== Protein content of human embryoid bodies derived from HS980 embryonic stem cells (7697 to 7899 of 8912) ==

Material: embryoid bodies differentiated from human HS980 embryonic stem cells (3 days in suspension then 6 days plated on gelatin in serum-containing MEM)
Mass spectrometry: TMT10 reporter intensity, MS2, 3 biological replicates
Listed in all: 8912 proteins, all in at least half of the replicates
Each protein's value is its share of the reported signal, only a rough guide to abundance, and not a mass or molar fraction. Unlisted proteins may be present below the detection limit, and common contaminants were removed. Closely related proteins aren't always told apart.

7697. BAD [6 ppm]
7698. CREB3L1 [6 ppm]
7699. FANCG [6 ppm]
7700. OCC1 [6 ppm]
7701. NCOA1 [6 ppm]
7702. A0A2R8Y611 [6 ppm]
7703. TCL1A [6 ppm]
7704. ARL13B [6 ppm]
7705. FBXW5 [6 ppm]
7706. LNX2 [6 ppm]
7707. NKIRAS2 [6 ppm]
7708. PDP2 [5.9 ppm]
7709. AP4S1 [5.9 ppm]
7710. CEP95 [5.9 ppm]
7711. H2BC19P/H2BC20P [5.9 ppm]
7712. THBS3 [5.9 ppm]
7713. CLYBL [5.9 ppm]
7714. COA1 [5.9 ppm]
7715. PPP1R37 [5.9 ppm]
7716. RAI1 [5.9 ppm]
7717. ZNF445 [5.9 ppm]
7718. COL9A3 [5.9 ppm]
7719. DHRS11 [5.9 ppm]
7720. NDEL1 [5.9 ppm]
7721. CCNDBP1 [5.9 ppm]
7722. TMEM260 [5.9 ppm]
7723. NR6A1 [5.9 ppm]
7724. STRADA [5.9 ppm]
7725. JAZF1 [5.9 ppm]
7726. KCNAB2 [5.9 ppm]
7727. TYK2 [5.8 ppm]
7728. TRPM7 [5.8 ppm]
7729. PSG5/PSG7/PSG4 [5.8 ppm]
7730. TNIP2 [5.8 ppm]
7731. WDR54 [5.8 ppm]
7732. CAV2 [5.8 ppm]
7733. RNF168 [5.8 ppm]
7734. TCTN3 [5.8 ppm]
7735. KIF17 [5.8 ppm]
7736. PIK3CD [5.8 ppm]
7737. RP9 [5.8 ppm]
7738. ATG14 [5.8 ppm]
7739. RBM23 [5.8 ppm]
7740. FIZ1 [5.8 ppm]
7741. INTS15 [5.8 ppm]
7742. BAHD1 [5.7 ppm]
7743. SLC25A16 [5.7 ppm]
7744. CCDC28A [5.7 ppm]
7745. C1orf21 [5.7 ppm]
7746. ETAA1 [5.7 ppm]
7747. FGD3 [5.7 ppm]
7748. MRPS21 [5.7 ppm]
7749. NAV3 [5.7 ppm]
7750. RETREG2 [5.7 ppm]
7751. ALKBH6 [5.7 ppm]
7752. SLAIN1 [5.7 ppm]
7753. COQ6 [5.7 ppm]
7754. MICALL2 [5.6 ppm]
7755. TNK2 [5.6 ppm]
7756. ST3GAL1 [5.6 ppm]
7757. NME7 [5.6 ppm]
7758. GLT8D2 [5.6 ppm]
7759. RIN1 [5.6 ppm]
7760. KATNBL1 [5.6 ppm]
7761. POMGNT2 [5.6 ppm]
7762. THAP9 [5.6 ppm]
7763. NEIL2 [5.6 ppm]
7764. ENPP2 [5.6 ppm]
7765. CGRRF1 [5.6 ppm]
7766. CAMKK1 [5.6 ppm]
7767. SZT2 [5.5 ppm]
7768. GABRA3 [5.5 ppm]
7769. ZBTB7B [5.5 ppm]
7770. RDH10 [5.5 ppm]
7771. ZNF664 [5.5 ppm]
7772. SYDE1 [5.5 ppm]
7773. STX1B [5.5 ppm]
7774. POC5 [5.5 ppm]
7775. PLCB2 [5.5 ppm]
7776. RASA4/RASA4B [5.5 ppm]
7777. MPDU1 [5.5 ppm]
7778. TFAP4 [5.5 ppm]
7779. ARMCX5 [5.5 ppm]
7780. MARVELD2 [5.5 ppm]
7781. FAM118A [5.5 ppm]
7782. ZC3H8 [5.5 ppm]
7783. TCEANC2 [5.5 ppm]
7784. SERPINA3 [5.5 ppm]
7785. PHYHD1 [5.5 ppm]
7786. HPD [5.5 ppm]
7787. PCDHGB5 [5.5 ppm]
7788. ITM2B [5.5 ppm]
7789. SCAP [5.5 ppm]
7790. DTX2 [5.5 ppm]
7791. ZKSCAN4 [5.5 ppm]
7792. CXXC5 [5.5 ppm]
7793. USF2 [5.4 ppm]
7794. USP42 [5.4 ppm]
7795. ZNF696 [5.4 ppm]
7796. AMMECR1L [5.4 ppm]
7797. TTC17 [5.4 ppm]
7798. ADAT1 [5.4 ppm]
7799. WDR25 [5.4 ppm]
7800. FAM168A [5.4 ppm]
7801. ZNF652 [5.4 ppm]
7802. SH2D3A [5.4 ppm]
7803. COQ3 [5.4 ppm]
7804. STARD3 [5.4 ppm]
7805. SEMA3F [5.4 ppm]
7806. SLC39A11 [5.4 ppm]
7807. NCCRP1 [5.4 ppm]
7808. AP5M1 [5.4 ppm]
7809. RASGRP2 [5.4 ppm]
7810. ANKRD54 [5.4 ppm]
7811. BET1 [5.4 ppm]
7812. NDUFA3 [5.3 ppm]
7813. CDKN1B [5.3 ppm]
7814. DOK1 [5.3 ppm]
7815. CHST3 [5.3 ppm]
7816. MAP1LC3A [5.3 ppm]
7817. ARHGAP39 [5.3 ppm]
7818. CNEP1R1 [5.3 ppm]
7819. PLCXD1 [5.3 ppm]
7820. UCK1 [5.3 ppm]
7821. YIPF5 [5.3 ppm]
7822. IFRD2 [5.3 ppm]
7823. SH3GL3 [5.3 ppm]
7824. EPDR1 [5.3 ppm]
7825. ADGRL1 [5.3 ppm]
7826. KPTN [5.3 ppm]
7827. POP5 [5.3 ppm]
7828. LPGAT1 [5.3 ppm]
7829. CDIN1 [5.3 ppm]
7830. HSD17B1 [5.2 ppm]
7831. RAB3IP [5.2 ppm]
7832. COX20 [5.2 ppm]
7833. ZNF3 [5.2 ppm]
7834. PLEKHJ1 [5.2 ppm]
7835. TARBP1 [5.2 ppm]
7836. SGSM3 [5.2 ppm]
7837. MBIP [5.2 ppm]
7838. ENKD1 [5.2 ppm]
7839. ASB6 [5.2 ppm]
7840. FOXRED2 [5.2 ppm]
7841. LRRC8C [5.2 ppm]
7842. KBTBD2 [5.2 ppm]
7843. PRKCB [5.2 ppm]
7844. KAT5 [5.2 ppm]
7845. YBX2 [5.2 ppm]
7846. B4GALT7 [5.2 ppm]
7847. CCDC102A [5.2 ppm]
7848. HLA-E [5.2 ppm]
7849. TTLL4 [5.2 ppm]
7850. RFLNB [5.2 ppm]
7851. PLCD3 [5.2 ppm]
7852. BST2 [5.2 ppm]
7853. LYST [5.2 ppm]
7854. GPR143 [5.2 ppm]
7855. AMER1 [5.2 ppm]
7856. MDP1 [5.2 ppm]
7857. TMEM161A [5.2 ppm]
7858. ZNF316 [5.2 ppm]
7859. DOT1L [5.2 ppm]
7860. BTBD9 [5.1 ppm]
7861. MED7 [5.1 ppm]
7862. FEM1B [5.1 ppm]
7863. CILP [5.1 ppm]
7864. ORM1 [5.1 ppm]
7865. BMPR1A [5.1 ppm]
7866. RWDD4 [5.1 ppm]
7867. GORASP1 [5.1 ppm]
7868. DMRTA1 [5.1 ppm]
7869. RAX [5.1 ppm]
7870. BBS1 [5.1 ppm]
7871. HEG1 [5.1 ppm]
7872. SARM1 [5 ppm]
7873. SPOP [5 ppm]
7874. LIMS2 [5 ppm]
7875. TSPAN4 [5 ppm]
7876. TYSND1 [5 ppm]
7877. NMRK1 [5 ppm]
7878. SIRT3 [5 ppm]
7879. MED28 [5 ppm]
7880. IFT88 [5 ppm]
7881. NEGR1 [5 ppm]
7882. PGS1 [5 ppm]
7883. CENPL [5 ppm]
7884. SLC26A2 [5 ppm]
7885. SLC25A21 [5 ppm]
7886. ORAI1 [5 ppm]
7887. PPP2R3B [5 ppm]
7888. GKAP1 [5 ppm]
7889. PIGU [5 ppm]
7890. LAPTM4B [4.9 ppm]
7891. SMOC1 [4.9 ppm]
7892. AIG1 [4.9 ppm]
7893. ILDR2 [4.9 ppm]
7894. SPATA2L [4.9 ppm]
7895. GTF2IRD1 [4.9 ppm]
7896. KLF13 [4.9 ppm]
7897. YJU2B [4.9 ppm]
7898. CENPVL3/CENPVL2/CENPVL1 [4.9 ppm]
7899. KLKB1 [4.9 ppm]